# tRNA-dihydrouridine(16/17) synthase [NAD(P)(+)] (CELE_F36A2.2), Caenorhabditis elegans [Q9XVN8]

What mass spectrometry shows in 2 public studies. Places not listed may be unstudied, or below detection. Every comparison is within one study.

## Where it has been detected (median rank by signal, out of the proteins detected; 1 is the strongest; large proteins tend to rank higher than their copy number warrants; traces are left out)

young adult | rank 3100 of 5400 (1 study)

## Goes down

whole L1 larvae of Caenorhabditis elegans (wild type N2) | UV-B (60 mJ/cm2, 6 h) vs mock treatment | 1.6× (n=5)
1-day-old adult Caenorhabditis elegans wild-type worms | cisplatin (300 ug/ml, 6 h) vs untreated | 1.4× (n=4)